Title: BAG2 (BCL2 associated athanogene 2) in Chlorocebus sabaeus

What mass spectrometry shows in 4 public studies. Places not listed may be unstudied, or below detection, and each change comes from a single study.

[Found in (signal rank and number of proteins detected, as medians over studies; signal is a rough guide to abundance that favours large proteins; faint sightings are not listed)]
- COS-7 cells [rank 1100 of 7900 (1 study)]
- Vero E6 cells (Chlorocebus sabaeus with Severe acute respiratory syndrome coronavirus 2) [rank 1100 of 4400 (3 studies, 1100 to 2500)]
- Vero E6 cells [rank 1700 of 5100 (2 studies, 1400 to 2100)]